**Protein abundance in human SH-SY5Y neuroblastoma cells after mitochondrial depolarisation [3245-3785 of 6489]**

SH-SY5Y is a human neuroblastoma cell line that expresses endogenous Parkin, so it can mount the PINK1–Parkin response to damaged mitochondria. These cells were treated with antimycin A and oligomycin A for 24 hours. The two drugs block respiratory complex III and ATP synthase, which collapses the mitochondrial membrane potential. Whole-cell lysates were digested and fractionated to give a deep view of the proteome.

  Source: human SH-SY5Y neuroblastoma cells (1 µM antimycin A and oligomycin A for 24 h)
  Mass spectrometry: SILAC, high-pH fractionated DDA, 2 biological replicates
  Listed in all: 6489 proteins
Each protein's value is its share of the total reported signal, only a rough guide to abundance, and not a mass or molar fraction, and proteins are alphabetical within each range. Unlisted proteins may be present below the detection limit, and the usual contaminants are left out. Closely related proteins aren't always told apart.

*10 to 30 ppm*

| Gene | Description |
| --- | --- |
| AAGAB | Alpha- and gamma-adaptin-binding protein p34 |
| AARS2 | Alanine--tRNA ligase, mitochondrial |
| ABCB7 | Iron-sulfur clusters transporter ABCB7, mitochondrial |
| ABCD2 | ATP-binding cassette sub-family D member 2 |
| ABCF3 | ATP-binding cassette sub-family F member 3 |
| ABLIM1 | Actin-binding LIM protein 1 |
| ABT1 | Activator of basal transcription 1 |
| ACTN4 |  |
| ACTR1B | Beta-centractin |
| ACTR3B/ACTR3C | Actin-related protein 3B |
| ADI1 | Acireductone dioxygenase |
| ADISSP | Adipose-secreted signaling protein |
| AGPAT5 | 1-acyl-sn-glycerol-3-phosphate acyltransferase epsilon |
| AK4 | Adenylate kinase 4, mitochondrial |
| AKAP13 | A-kinase anchor protein 13 |
| AKT1S1 | Proline-rich AKT1 substrate 1 |
| ALG1 | Chitobiosyldiphosphodolichol beta-mannosyltransferase |
| ALG9 | Alpha-1,2-mannosyltransferase ALG9 |
| ALK | ALK tyrosine kinase receptor |
| ANAPC4 | Anaphase-promoting complex subunit 4 |
| ANTXR2 | Anthrax toxin receptor 2 |
| AP1S1 | AP-1 complex subunit sigma-1A |
| APOOL | MICOS complex subunit MIC27 |
| APP | Amyloid-beta precursor protein |
| APPL2 | DCC-interacting protein 13-beta |
| ARFIP2 | Arfaptin-2 |
| ARHGEF11 | Rho guanine nucleotide exchange factor 11 |
| ARL6IP4 | ADP-ribosylation factor-like protein 6-interacting protein 4 |
| ARMC9 | LisH domain-containing protein ARMC9 |
| ARSB | Arylsulfatase B |
| ASAP2 | Arf-GAP with SH3 domain, ANK repeat and PH domain-containing protein 2 |
| ATAD2B | ATPase family AAA domain-containing protein 2B |
| ATAT1 | Alpha-tubulin N-acetyltransferase 1 |
| ATE1 | Arginyl-tRNA--protein transferase 1 |
| ATG4B | Cysteine protease ATG4B |
| ATP2B4 | Plasma membrane calcium-transporting ATPase 4 |
| B3GLCT | Beta-1,3-glucosyltransferase |
| BAZ2A | Bromodomain adjacent to zinc finger domain protein 2A |
| BCL2L13 | Bcl-2-like protein 13 |
| BDH1 | D-beta-hydroxybutyrate dehydrogenase, mitochondrial |
| BET1 | BET1 homolog |
| BNIP1 | Vesicle transport protein SEC20 |
| BPGM | Bisphosphoglycerate mutase |
| BRAT1 | Integrator complex assembly factor BRAT1 |
| BRD2 | Bromodomain-containing protein 2 |
| BRD7 | Bromodomain-containing protein 7 |
| BRSK2 | Serine/threonine-protein kinase BRSK2 |
| C2orf49 | Ashwin |
| C8orf33 | UPF0488 protein C8orf33 |
| CAAP1 | Caspase activity and apoptosis inhibitor 1 |
| CALB1 | Calbindin |
| CAMLG | Guided entry of tail-anchored proteins factor CAMLG |
| CAMSAP1 | Calmodulin-regulated spectrin-associated protein 1 |
| CAMSAP2 | Calmodulin-regulated spectrin-associated protein 2 |
| CAMSAP3 | Calmodulin-regulated spectrin-associated protein 3 |
| CAP2 | Adenylyl cyclase-associated protein 2 |
| CAPN5 | Calpain-5 |
| CASTOR2 | Cytosolic arginine sensor for mTORC1 subunit 2 |
| CC2D1B | Coiled-coil and C2 domain-containing protein 1B |
| CCDC137 | Coiled-coil domain-containing protein 137 |
| CCDC25 | Coiled-coil domain-containing protein 25 |
| CCDC93 | Coiled-coil domain-containing protein 93 |
| CCDC97 | Coiled-coil domain-containing protein 97 |
| CD47 | Leukocyte surface antigen CD47 |
| CDC40 | Pre-mRNA-processing factor 17 |
| CDIPT | CDP-diacylglycerol--inositol 3-phosphatidyltransferase |
| CDK12 | Cyclin-dependent kinase 12 |
| CDKN2AIPNL | CDKN2AIP N-terminal-like protein |
| CEP43 | Centrosomal protein 43 |
| CGGBP1 | CGG triplet repeat-binding protein 1 |
| CHCHD6 | MICOS complex subunit MIC25 |
| CHD3 | Chromodomain-helicase-DNA-binding protein 3 |
| CHD8 | Chromodomain-helicase-DNA-binding protein 8 |
| CHMP1B | Charged multivesicular body protein 1b |
| CIP2A | Protein CIP2A |
| CIT | Citron Rho-interacting kinase |
| CLCC1 | Chloride channel CLIC-like protein 1 |
| CLCN3 | H(+)/Cl(-) exchange transporter 3 |
| CLPTM1 | Putative lipid scramblase CLPTM1 |
| CLPX | ATP-dependent clpX-like chaperone, mitochondrial |
| CNNM3 | Metal transporter CNNM3 |
| CNOT3 | CCR4-NOT transcription complex subunit 3 |
| COA4 | Cytochrome c oxidase assembly factor 4 homolog, mitochondrial |
| COG1 | Conserved oligomeric Golgi complex subunit 1 |
| COG3 | Conserved oligomeric Golgi complex subunit 3 |
| COG4 | Conserved oligomeric Golgi complex subunit 4 |
| COG7 | Conserved oligomeric Golgi complex subunit 7 |
| COMMD2 | COMM domain-containing protein 2 |
| COMMD8 | COMM domain-containing protein 8 |
| COQ5 | 2-methoxy-6-polyprenyl-1,4-benzoquinol methylase, mitochondrial |
| COQ9 | Ubiquinone biosynthesis protein COQ9, mitochondrial |
| COX20 | Cytochrome c oxidase assembly protein COX20, mitochondrial |
| COX8A | Cytochrome c oxidase subunit 8A, mitochondrial |
| CPNE2 | Copine-2 |
| CPPED1 | Serine/threonine-protein phosphatase CPPED1 |
| CREB1 | Cyclic AMP-responsive element-binding protein 1 |
| CRLF3 | Cytokine receptor-like factor 3 |
| DAD1 | Dolichyl-diphosphooligosaccharide--protein glycosyltransferase subunit DAD1 |
| DAP | Death-associated protein 1 |
| DCLK1 | Serine/threonine-protein kinase DCLK1 |
| DCTD | Deoxycytidylate deaminase |
| DCTN5 | Dynactin subunit 5 |
| DDX31 | ATP-dependent DNA helicase DDX31 |
| DHFR | Dihydrofolate reductase |
| DHTKD1 | 2-oxoadipate dehydrogenase complex component E1 |
| DHX29 | ATP-dependent RNA helicase DHX29 |
| DHX37 | Probable ATP-dependent RNA helicase DHX37 |
| DMD | Dystrophin |
| DNAJB6 | DnaJ homolog subfamily B member 6 |
| DNAJC17 | DnaJ homolog subfamily C member 17 |
| DNAJC19 | Mitochondrial import inner membrane translocase subunit TIM14 |
| DOCK6 | Dedicator of cytokinesis protein 6 |
| DOCK8 | Dedicator of cytokinesis protein 8 |
| DPM3 | Dolichol-phosphate mannosyltransferase subunit 3 |
| DSN1 | Kinetochore-associated protein DSN1 homolog |
| DYNC1I1 | Cytoplasmic dynein 1 intermediate chain 1 |
| ECSIT | Evolutionarily conserved signaling intermediate in Toll pathway, mitochondrial |
| EEA1 | Early endosome antigen 1 |
| EED | Polycomb protein EED |
| EFHD2 | EF-hand domain-containing protein D2 |
| EGFR | Epidermal growth factor receptor |
| EIF4E2 | Eukaryotic translation initiation factor 4E type 2 |
| EIF4EBP2 | Eukaryotic translation initiation factor 4E-binding protein 2 |
| ELOVL5 | Very long chain fatty acid elongase 5 |
| EPB41L1 | Band 4.1-like protein 1 |
| EPHB2 | Ephrin type-B receptor 2 |
| EPHX2 | Bifunctional epoxide hydrolase 2 |
| EPS15 | Epidermal growth factor receptor substrate 15 |
| ERCC3 | General transcription and DNA repair factor IIH helicase/translocase subunit XPB |
| ERCC6L | DNA excision repair protein ERCC-6-like |
| ERI3 | ERI1 exoribonuclease 3 |
| EXD2 | Exonuclease 3'-5' domain-containing protein 2 |
| FAM120C | Constitutive coactivator of PPAR-gamma-like protein 2 |
| FAM169A | Soluble lamin-associated protein of 75 kDa |
| FAM3C | Protein FAM3C |
| FAM98A | Protein FAM98A |
| FAR1 | Fatty acyl-CoA reductase 1 |
| FBLN1 | Fibulin-1 |
| FHIP1B | FHF complex subunit HOOK-interacting protein 1B |
| FKBP7 | Peptidyl-prolyl cis-trans isomerase FKBP7 |
| FMNL2 | Formin-like protein 2 |
| FOXK2 | Forkhead box protein K2 |
| FOXRED1 | FAD-dependent oxidoreductase domain-containing protein 1 |
| FRMD4B | FERM domain-containing protein 4B |
| FSIP2 | Fibrous sheath-interacting protein 2 |
| G6PC3 | Glucose-6-phosphatase 3 |
| GABPA | GA-binding protein alpha chain |
| GALM | Galactose mutarotase |
| GDPD1 | Lysophospholipase D GDPD1 |
| GFRA3 | GDNF family receptor alpha-3 |
| GID8 | Glucose-induced degradation protein 8 homolog |
| GIGYF1 | GRB10-interacting GYF protein 1 |
| GLCCI1 | Glucocorticoid-induced transcript 1 protein |
| GLMN | Glomulin |
| GLUL | Glutamine synthetase |
| GNL2 | Nucleolar GTP-binding protein 2 |
| GOLGA4 | Golgin subfamily A member 4 |
| GOLPH3 | Golgi phosphoprotein 3 |
| GON7 | EKC/KEOPS complex subunit GON7 |
| GOSR1 | Golgi SNAP receptor complex member 1 |
| GPR89B/GPR89A | Golgi pH regulator B |
| GPX7 | Glutathione peroxidase 7 |
| GRAMD1A | Protein Aster-A |
| GRK2 | Beta-adrenergic receptor kinase 1 |
| GSKIP | GSK3B-interacting protein |
| GSTM2 | Glutathione S-transferase Mu 2 |
| GYS1 | Glycogen [starch] synthase, muscle |
| H1-4 | Histone H1.4 |
| H1-6 | Histone H1t |
| HAUS6 | HAUS augmin-like complex subunit 6 |
| HDAC8 | Histone deacetylase 8 |
| HDHD5 | Haloacid dehalogenase-like hydrolase domain-containing 5 |
| HEATR5B | HEAT repeat-containing protein 5B |
| HERC4 | Probable E3 ubiquitin-protein ligase HERC4 |
| HIKESHI | Protein Hikeshi |
| HIRIP3 | HIRA-interacting protein 3 |
| HSD17B7 | 3-keto-steroid reductase/17-beta-hydroxysteroid dehydrogenase 7 |
| HSDL1 | Inactive hydroxysteroid dehydrogenase-like protein 1 |
| HSF1 | Heat shock factor protein 1 |
| IFIT5 | Interferon-induced protein with tetratricopeptide repeats 5 |
| IKBIP | Inhibitor of nuclear factor kappa-B kinase-interacting protein |
| INTS10 | Integrator complex subunit 10 |
| INTS11 | Integrator complex subunit 11 |
| INTS2 | Integrator complex subunit 2 |
| INTS5 | Integrator complex subunit 5 |
| INTS6 | Integrator complex subunit 6 |
| INTS8 | Integrator complex subunit 8 |
| INTS9 | Integrator complex subunit 9 |
| ISG20L2 | Interferon-stimulated 20 kDa exonuclease-like 2 |
| ISY1 | Pre-mRNA-splicing factor ISY1 homolog |
| ITGAV | Integrin alpha-V |
| ITPR3 | Inositol 1,4,5-trisphosphate-gated calcium channel ITPR3 |
| JMY | Junction-mediating and -regulatory protein |
| KCMF1 | E3 ubiquitin-protein ligase KCMF1 |
| KCTD15 | BTB/POZ domain-containing protein KCTD15 |
| KCTD5 | BTB/POZ domain-containing protein KCTD5 |
| KIAA2013 | Uncharacterized protein KIAA2013 |
| KIF13B | Kinesin-like protein KIF13B |
| KIF22 | Kinesin-like protein KIF22 |
| KIF2C | Kinesin-like protein KIF2C |
| LACTB2 | Endoribonuclease LACTB2 |
| LAGE3 | EKC/KEOPS complex subunit LAGE3 |
| LAMP2 | Lysosome-associated membrane glycoprotein 2 |
| LEMD3 | Inner nuclear membrane protein Man1 |
| LGALS3 | Galectin-3 |
| LHPP | Phospholysine phosphohistidine inorganic pyrophosphate phosphatase |
| LIMD2 | LIM domain-containing protein 2 |
| LIMS1 | LIM and senescent cell antigen-like-containing domain protein 1 |
| LONP2 | Lon protease homolog 2, peroxisomal |
| LRBA | Lipopolysaccharide-responsive and beige-like anchor protein |
| LRCH1 | Leucine-rich repeat and calponin homology domain-containing protein 1 |
| LRRC8A | Volume-regulated anion channel subunit LRRC8A |
| LRSAM1 | E3 ubiquitin-protein ligase LRSAM1 |
| LSM14B | Protein LSM14 homolog B |
| LTV1 | Protein LTV1 homolog |
| LUZP1 | Leucine zipper protein 1 |
| LYRM7 | Complex III assembly factor LYRM7 |
| LZTFL1 | Leucine zipper transcription factor-like protein 1 |
| MAN2C1 | Alpha-mannosidase 2C1 |
| MAP4K5 | Mitogen-activated protein kinase kinase kinase kinase 5 |
| MAPK15 | Mitogen-activated protein kinase 15 |
| MARK3 | MAP/microtubule affinity-regulating kinase 3 |
| MARS2 | Methionine--tRNA ligase, mitochondrial |
| MAX | Protein max |
| MAZ | Myc-associated zinc finger protein |
| MBD1 | Methyl-CpG-binding domain protein 1 |
| MBLAC2 | Acyl-coenzyme A thioesterase MBLAC2 |
| MECP2 | Methyl-CpG-binding protein 2 |
| MED18 | Mediator of RNA polymerase II transcription subunit 18 |
| MED20 | Mediator of RNA polymerase II transcription subunit 20 |
| MED24 | Mediator of RNA polymerase II transcription subunit 24 |
| MED29 | Mediator of RNA polymerase II transcription subunit 29 |
| MEMO1 | Protein MEMO1 |
| MEN1 | Menin |
| METTL16 | RNA N(6)-adenosine-methyltransferase METTL16 |
| MGA | MAX gene-associated protein |
| MIOS | GATOR2 complex protein MIOS |
| MLST8 | Target of rapamycin complex subunit LST8 |
| MMGT1 | ER membrane protein complex subunit 5 |
| MMUT | Methylmalonyl-CoA mutase, mitochondrial |
| MON2 | Protein MON2 homolog |
| MROH1 | Maestro heat-like repeat-containing protein family member 1 |
| MRPL10 | Large ribosomal subunit protein uL10m |
| MRPL14 | Large ribosomal subunit protein uL14m |
| MRPL20 | Large ribosomal subunit protein bL20m |
| MRPL33 | Large ribosomal subunit protein bL33m |
| MRPL40 | Large ribosomal subunit protein mL40 |
| MRPL42 | Large ribosomal subunit protein mL42 |
| MRPL43 | Large ribosomal subunit protein mL43 |
| MRPL48 | Large ribosomal subunit protein mL48 |
| MRPL51 | Large ribosomal subunit protein mL51 |
| MRPS10 | Small ribosomal subunit protein uS10m |
| MRPS12 | Small ribosomal subunit protein uS12m |
| MRPS14 | Small ribosomal subunit protein uS14m |
| MRPS16 | Small ribosomal subunit protein bS16m |
| MRPS6 | Small ribosomal subunit protein bS6m |
| MT-ND5 | NADH-ubiquinone oxidoreductase chain 5 |
| MTARC1 | Mitochondrial amidoxime-reducing component 1 |
| MTFR1L | Mitochondrial fission regulator 1-like |
| MTMR1 | Phosphatidylinositol-3-phosphate phosphatase MTMR1 |
| MTMR9 | Myotubularin-related protein 9 |
| MTR | Methionine synthase |
| MYH14 | Myosin-14 |
| MYO19 | Unconventional myosin-XIX |
| MYT1 | Myelin transcription factor 1 |
| NACC1 | Nucleus accumbens-associated protein 1 |
| NAGA | Alpha-N-acetylgalactosaminidase |
| NAP1L5 | Nucleosome assembly protein 1-like 5 |
| NCAPG2 | Condensin-2 complex subunit G2 |
| NCBP3 | Nuclear cap-binding protein subunit 3 |
| NDUFA12 | NADH dehydrogenase [ubiquinone] 1 alpha subcomplex subunit 12 |
| NDUFA6 | NADH dehydrogenase [ubiquinone] 1 alpha subcomplex subunit 6 |
| NDUFB1 | NADH dehydrogenase [ubiquinone] 1 beta subcomplex subunit 1 |
| NDUFB11 | NADH dehydrogenase [ubiquinone] 1 beta subcomplex subunit 11, mitochondrial |
| NDUFB6 | NADH dehydrogenase [ubiquinone] 1 beta subcomplex subunit 6 |
| NDUFB7 | NADH dehydrogenase [ubiquinone] 1 beta subcomplex subunit 7 |
| NDUFS6 | NADH dehydrogenase [ubiquinone] iron-sulfur protein 6, mitochondrial |
| NDUFS7 | NADH dehydrogenase [ubiquinone] iron-sulfur protein 7, mitochondrial |
| NEB | Nebulin |
| NFIC | Nuclear factor 1 C-type |
| NFKB1 | Nuclear factor NF-kappa-B p105 subunit |
| NFKB2 | Nuclear factor NF-kappa-B p100 subunit |
| NFYB | Nuclear transcription factor Y subunit beta |
| NFYC | Nuclear transcription factor Y subunit gamma |
| NHSL2 | NHS-like protein 2 |
| NKAP | NF-kappa-B-activating protein |
| NKIRAS2 | NF-kappa-B inhibitor-interacting Ras-like protein 2 |
| NME7 | Nucleoside diphosphate kinase homolog 7 |
| NOB1 | RNA-binding protein NOB1 |
| NOL3 | Nucleolar protein 3 |
| NPC1 | NPC intracellular cholesterol transporter 1 |
| NRF1 | Nuclear respiratory factor 1 |
| NSD3 | Histone-lysine N-methyltransferase NSD3 |
| NSMCE3 | Non-structural maintenance of chromosomes element 3 homolog |
| NUDT1 | Oxidized purine nucleoside triphosphate hydrolase |
| NUDT19 | Acyl-coenzyme A diphosphatase NUDT19 |
| NUDT9 | ADP-ribose pyrophosphatase, mitochondrial |
| NUFIP2 | FMR1-interacting protein NUFIP2 |
| NUMA1 |  |
| OARD1 | ADP-ribose glycohydrolase OARD1 |
| ODR4 | Protein odr-4 homolog |
| OGFOD1 | Prolyl 3-hydroxylase OGFOD1 |
| ORC4 | Origin recognition complex subunit 4 |
| OSBPL9 | Oxysterol-binding protein-related protein 9 |
| OXA1L | Mitochondrial inner membrane protein OXA1L |
| P3H3 | Prolyl 3-hydroxylase 3 |
| P4HA2 | Prolyl 4-hydroxylase subunit alpha-2 |
| PAAF1 | Proteasomal ATPase-associated factor 1 |
| PACSIN2 | Protein kinase C and casein kinase substrate in neurons protein 2 |
| PARP2 | Poly [ADP-ribose] polymerase 2 |
| PATZ1 | POZ-, AT hook-, and zinc finger-containing protein 1 |
| PAXX | Protein PAXX |
| PCF11 | Pre-mRNA cleavage complex 2 protein Pcf11 |
| PCSK1N | ProSAAS |
| PCYT2 | Ethanolamine-phosphate cytidylyltransferase |
| PDIA5 | Protein disulfide-isomerase A5 |
| PDP1 | [Pyruvate dehydrogenase [acetyl-transferring]]-phosphatase 1, mitochondrial |
| PEX19 | Peroxisomal biogenesis factor 19 |
| PEX26 | Peroxisome assembly protein 26 |
| PEX5 | Peroxisomal targeting signal 1 receptor |
| PGM2L1 | Glucose 1,6-bisphosphate synthase |
| PHC1 | Polyhomeotic-like protein 1 |
| PHF10 | PHD finger protein 10 |
| PHF14 | PHD finger protein 14 |
| PHF3 | PHD finger protein 3 |
| PHKB | Phosphorylase b kinase regulatory subunit beta |
| PICK1 | PRKCA-binding protein |
| PIGO | GPI ethanolamine phosphate transferase 3, catalytic subunit |
| PIGU | GPI-anchor transamidase component PIGU |
| PIK3C2A | Phosphatidylinositol 4-phosphate 3-kinase C2 domain-containing subunit alpha |
| PIK3C3 | Phosphatidylinositol 3-kinase catalytic subunit type 3 |
| PIK3R4 | Phosphoinositide 3-kinase regulatory subunit 4 |
| PLCB4 | 1-phosphatidylinositol 4,5-bisphosphate phosphodiesterase beta-4 |
| PLGRKT | Plasminogen receptor (KT) |
| PLXNA2 | Plexin-A2 |
| PLXNA4 | Plexin-A4 |
| PML | Protein PML |
| PNISR | Arginine/serine-rich protein PNISR |
| PNPO | Pyridoxine-5'-phosphate oxidase |
| PODXL | Podocalyxin |
| POGLUT2 | Protein O-glucosyltransferase 2 |
| POLA1 | DNA polymerase alpha catalytic subunit |
| POLB | DNA polymerase beta |
| POLD2 | DNA polymerase delta subunit 2 |
| POLE3 | DNA polymerase epsilon subunit 3 |
| POLR1E | DNA-directed RNA polymerase I subunit RPA49 |
| POLR2D | DNA-directed RNA polymerase II subunit RPB4 |
| POLR2J | DNA-directed RNA polymerase II subunit RPB11-a |
| POLR3E | DNA-directed RNA polymerase III subunit RPC5 |
| POP7 | Ribonuclease P protein subunit p20 |
| PPCS | Phosphopantothenate--cysteine ligase |
| PPP1R11 | E3 ubiquitin-protein ligase PPP1R11 |
| PRKAB1 | 5'-AMP-activated protein kinase subunit beta-1 |
| PRKCI | Protein kinase C iota type |
| PRKD2 | Serine/threonine-protein kinase D2 |
| PRPF39 | Pre-mRNA-processing factor 39 |
| PRRT4 | Proline-rich transmembrane protein 4 |
| PSME3IP1 | PSME3-interacting protein |
| PSMG4 | Proteasome assembly chaperone 4 |
| PTPN2 | Tyrosine-protein phosphatase non-receptor type 2 |
| PTPRF | Receptor-type tyrosine-protein phosphatase F |
| PVR | Poliovirus receptor |
| QTRT1 | Queuine tRNA-ribosyltransferase catalytic subunit 1 |
| RAB22A | Ras-related protein Rab-22A |
| RAD51 | DNA repair protein RAD51 homolog 1 |
| RALB | Ras-related protein Ral-B |
| RANBP6 | Ran-binding protein 6 |
| RANBP9 | Ran-binding protein 9 |
| RAP2C | Ras-related protein Rap-2c |
| RAPH1 | Ras-associated and pleckstrin homology domains-containing protein 1 |
| RASA1 | Ras GTPase-activating protein 1 |
| RBM15B | Putative RNA-binding protein 15B |
| RBM6 | RNA-binding protein 6 |
| RBMXL1 | RNA binding motif protein, X-linked-like-1 |
| RCOR2 | REST corepressor 2 |
| RCOR3 | REST corepressor 3 |
| RER1 | Protein RER1 |
| RERE | Arginine-glutamic acid dipeptide repeats protein |
| RETREG3 | Reticulophagy regulator 3 |
| RFX1 | MHC class II regulatory factor RFX1 |
| RFX3 | Transcription factor RFX3 |
| RHBDD2 | Rhomboid domain-containing protein 2 |
| RHOB | Rho-related GTP-binding protein RhoB |
| RHOT1 | Mitochondrial Rho GTPase 1 |
| RIDA | 2-iminobutanoate/2-iminopropanoate deaminase |
| RIOX1 | Ribosomal oxygenase 1 |
| RIPK2 | Receptor-interacting serine/threonine-protein kinase 2 |
| RMDN1 | Regulator of microtubule dynamics protein 1 |
| RMDN3 | Regulator of microtubule dynamics protein 3 |
| RMND1 | Required for meiotic nuclear division protein 1 homolog |
| RNF126 | E3 ubiquitin-protein ligase RNF126 |
| RP2 | Protein XRP2 |
| RPL26L1 | Ribosomal protein uL24-like |
| RPS6KB1 | Ribosomal protein S6 kinase beta-1 |
| RRAGC/RRAGD | Ras-related GTP-binding protein C |
| RRM2B | Ribonucleoside-diphosphate reductase subunit M2 B |
| RRP15 | RRP15-like protein |
| RSRC2 | Arginine/serine-rich coiled-coil protein 2 |
| SAMD1 | Sterile alpha motif domain-containing protein 1 |
| SAMD4B | Protein Smaug homolog 2 |
| SAR1B | Small COPII coat GTPase SAR1B |
| SCAMP2 | Secretory carrier-associated membrane protein 2 |
| SCML2 | Sex comb on midleg-like protein 2 |
| SCPEP1 | Retinoid-inducible serine carboxypeptidase |
| SCRN2 | Secernin-2 |
| SEPTIN10 | Septin-10 |
| SEPTIN3 | Neuronal-specific septin-3 |
| SESTD1 | SEC14 domain and spectrin repeat-containing protein 1 |
| SGSM2 | Small G protein signaling modulator 2 |
| SHPRH | E3 ubiquitin-protein ligase SHPRH |
| SHTN1 | Shootin-1 |
| SIX3/SIX6 | Homeobox protein SIX3 |
| SLC25A10 | Mitochondrial dicarboxylate carrier |
| SLC25A12 | Electrogenic aspartate/glutamate antiporter SLC25A12, mitochondrial |
| SLC25A15 | Mitochondrial ornithine transporter 1 |
| SLC25A20 | Mitochondrial carnitine/acylcarnitine carrier protein |
| SLC7A5 | Large neutral amino acids transporter small subunit 1 |
| SLMAP | Sarcolemmal membrane-associated protein |
| SMAP1 | Stromal membrane-associated protein 1 |
| SMC5 | Structural maintenance of chromosomes protein 5 |
| SMYD3 | Histone-lysine N-methyltransferase SMYD3 |
| SMYD5 | Protein-lysine N-trimethyltransferase SMYD5 |
| SNAP29 | Synaptosomal-associated protein 29 |
| SNAPIN | SNARE-associated protein Snapin |
| SOAT1 | Sterol O-acyltransferase 1 |
| SORT1 | Sortilin |
| SOS1 | Son of sevenless homolog 1 |
| SP3 | Transcription factor Sp3 |
| SPART | Spartin |
| SPTA1 | Spectrin alpha chain, erythrocytic 1 |
| SRSF12 | Serine/arginine-rich splicing factor 12 |
| SSBP3 | Single-stranded DNA-binding protein 3 |
| SSU72 | RNA polymerase II subunit A C-terminal domain phosphatase SSU72 |
| STAT5B/STAT5A | Signal transducer and activator of transcription 5B |
| STEAP3 | Metalloreductase STEAP3 |
| STK38 | Serine/threonine-protein kinase 38 |
| STK4 | Serine/threonine-protein kinase 4 |
| STX10 | Syntaxin-10 |
| STX16 | Syntaxin-16 |
| STX18 | Syntaxin-18 |
| STX5 | Syntaxin-5 |
| STXBP3 | Syntaxin-binding protein 3 |
| SUGP1 | SURP and G-patch domain-containing protein 1 |
| SUPV3L1 | ATP-dependent RNA helicase SUPV3L1, mitochondrial |
| SYNE1 | Nesprin-1 |
| TAF10 | Transcription initiation factor TFIID subunit 10 |
| TANC1 | Protein TANC1 |
| TAOK1 | Serine/threonine-protein kinase TAO1 |
| TBC1D10B | TBC1 domain family member 10B |
| TBC1D4 | TBC1 domain family member 4 |
| TBP/TBPL2 | TATA-box-binding protein |
| TCF25 | Ribosome quality control complex subunit TCF25 |
| TCP11L1 | T-complex protein 11-like protein 1 |
| TDP1 | Tyrosyl-DNA phosphodiesterase 1 |
| TDRKH | Tudor and KH domain-containing protein |
| TENM4 | Teneurin-4 |
| TEX264 | Testis-expressed protein 264 |
| TGIF2LX/TGIF2LY | Homeobox protein TGIF2LX |
| THADA | tRNA (32-2'-O)-methyltransferase regulator THADA |
| THOC7 | THO complex subunit 7 |
| TIAM1 | Rho guanine nucleotide exchange factor TIAM1 |
| TIMP3 | Metalloproteinase inhibitor 3 |
| TJP2 | Tight junction protein 2 |
| TK1 | Thymidine kinase, cytosolic |
| TMED3 | Transmembrane emp24 domain-containing protein 3 |
| TMEM11 | Transmembrane protein 11, mitochondrial |
| TMEM119 | Transmembrane protein 119 |
| TMEM120A | Transmembrane protein 120A |
| TMEM165 | Putative divalent cation/proton antiporter TMEM165 |
| TMEM222 | Transmembrane protein 222 |
| TMUB1 | Transmembrane and ubiquitin-like domain-containing protein 1 |
| TMX4 | Thioredoxin-related transmembrane protein 4 |
| TNKS1BP1 | 182 kDa tankyrase-1-binding protein |
| TOX4 | TOX high mobility group box family member 4 |
| TP53RK | EKC/KEOPS complex subunit TP53RK |
| TPMT | Thiopurine S-methyltransferase |
| TRAF2 | TNF receptor-associated factor 2 |
| TRAF6 | TNF receptor-associated factor 6 |
| TRAFD1 | TRAF-type zinc finger domain-containing protein 1 |
| TRIO | Triple functional domain protein |
| TRIP10 | Cdc42-interacting protein 4 |
| TRMT1 | tRNA (guanine(26)-N(2))-dimethyltransferase |
| TSFM | Elongation factor Ts, mitochondrial |
| TTC4 | Tetratricopeptide repeat protein 4 |
| TTC9C | Tetratricopeptide repeat protein 9C |
| TUSC3 | Dolichyl-diphosphooligosaccharide--protein glycosyltransferase subunit TUSC3 |
| TUT4 | Terminal uridylyltransferase 4 |
| TXN2 | Thioredoxin, mitochondrial |
| TYMS | Thymidylate synthase |
| UAP1 | UDP-N-acetylhexosamine pyrophosphorylase |
| UBAC2 | Ubiquitin-associated domain-containing protein 2 |
| UBAP2 | Ubiquitin-associated protein 2 |
| UBE2E2 | Ubiquitin-conjugating enzyme E2 E2 |
| UBE2H | Ubiquitin-conjugating enzyme E2 H |
| UBE2R2 | Ubiquitin-conjugating enzyme E2 R2 |
| UBE3C | Ubiquitin-protein ligase E3C |
| UBR1 | E3 ubiquitin-protein ligase UBR1 |
| UBXN4 | UBX domain-containing protein 4 |
| UCK2 | Uridine-cytidine kinase 2 |
| UNC119B | Protein unc-119 homolog B |
| UNC5B | Netrin receptor UNC5B |
| UPF3B | Regulator of nonsense transcripts 3B |
| UQCC2 | Ubiquinol-cytochrome c reductase complex assembly factor 2 |
| URB1 | Nucleolar pre-ribosomal-associated protein 1 |
| URB2 | Unhealthy ribosome biogenesis protein 2 homolog |
| USP22 | Ubiquitin carboxyl-terminal hydrolase 22 |
| USP4 | Ubiquitin carboxyl-terminal hydrolase 4 |
| UXT | Protein UXT |
| VAMP7 | Vesicle-associated membrane protein 7 |
| VEZT | Vezatin |
| VKORC1 | Vitamin K epoxide reductase complex subunit 1 |
| VPS37B | Vacuolar protein sorting-associated protein 37B |
| VPS41 | Vacuolar protein sorting-associated protein 41 homolog |
| VPS8 | Vacuolar protein sorting-associated protein 8 homolog |
| VTI1B | Vesicle transport through interaction with t-SNAREs homolog 1B |
| WDFY1 | WD repeat and FYVE domain-containing protein 1 |
| WDR37 | WD repeat-containing protein 37 |
| WDR4 | tRNA (guanine-N(7)-)-methyltransferase non-catalytic subunit WDR4 |
| WDR47 | WD repeat-containing protein 47 |
| WDR74 | WD repeat-containing protein 74 |
| WRAP53 | Telomerase Cajal body protein 1 |
| XPO4 | Exportin-4 |
| XRCC4 | DNA repair protein XRCC4 |
| XRN1 | 5'-3' exoribonuclease 1 |
| YARS2 | Tyrosine--tRNA ligase, mitochondrial |
| YIF1B | Protein YIF1B |
| YME1L1 | ATP-dependent zinc metalloprotease YME1L1 |
| YRDC | Threonylcarbamoyl-AMP synthase |
| YTHDC2 | 3'-5' RNA helicase YTHDC2 |
| ZFPL1 | Zinc finger protein-like 1 |
| ZMAT2 | Zinc finger matrin-type protein 2 |
| ZMIZ1/ZMIZ2 | Zinc finger MIZ domain-containing protein 1 |
| ZMYM4 | Zinc finger MYM-type protein 4 |
| ZNF330 | Zinc finger protein 330 |
| ZNF346 | Zinc finger protein 346 |
| ZNF462 | Zinc finger protein 462 |
| ZNF618 | Zinc finger protein 618 |
| ZNF622 | Cytoplasmic 60S subunit biogenesis factor ZNF622 |
| ZNF687 | Zinc finger protein 687 |
| ZNF800 | Zinc finger protein 800 |
| ZNF852 | Zinc finger protein 852 |